# Envelope glycoprotein US27 (US27) in Human cytomegalovirus

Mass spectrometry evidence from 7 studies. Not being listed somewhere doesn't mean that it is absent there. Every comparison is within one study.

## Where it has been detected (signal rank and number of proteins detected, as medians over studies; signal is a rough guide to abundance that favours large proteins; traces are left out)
• HFFF-TERT fibroblasts (Homo sapiens with Human betaherpesvirus 5) — rank 3400 of 7800 (1 study)
• fibroblasts (Homo sapiens with human cytomegalovirus) — rank 3400 of 6600 (1 study)
• HFFF2 cells (Homo sapiens with Human betaherpesvirus 5) — rank 3700 of 6800 (1 study)
• HFFF-TERT fibroblasts (Homo sapiens with human cytomegalovirus) — rank 3900 of 5800 (1 study)

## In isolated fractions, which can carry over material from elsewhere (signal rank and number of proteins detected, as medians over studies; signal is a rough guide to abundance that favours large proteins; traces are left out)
• HF-TERT fibroblasts, cell surface (Homo sapiens with human cytomegalovirus) — rank 100 of 1700 (1 study)
• virions (Human betaherpesvirus 5 with Homo sapiens) — rank 160 of 2300 (2 studies, 52 to 270)

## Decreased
• HCMV lacking UL148 and UL148D vs wild-type HCMV, in cell surface of human HF-TERT fibroblasts infected with HCMV for 72 h: 1.7x (n=2)